Title: CELE_W06B4.1 (Lipase_3 domain-containing protein) in Caenorhabditis elegans [Q23196]

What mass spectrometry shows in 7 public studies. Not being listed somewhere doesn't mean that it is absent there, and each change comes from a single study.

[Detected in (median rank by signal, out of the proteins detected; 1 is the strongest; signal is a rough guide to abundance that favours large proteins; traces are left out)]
* whole body | no. 2500 of 5100 (2 studies)
* whole animal | no. 2800 of 5500 (2 studies)
* whole organism | no. 3100 of 5200 (2 studies, 2800 to 3400)
* young adult | no. 3700 of 5400 (1 study)

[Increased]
* cisplatin (300 ug/ml, 6 h) vs untreated, in 1-day-old adult Caenorhabditis elegans wild-type worms: 1.5× (n=4)
* cisplatin (300 ug/ml, 6 h) vs untreated, in sek-1 mutants, in 1-day-old adult Caenorhabditis elegans sek-1 mutant worms: 1.7× (n=4)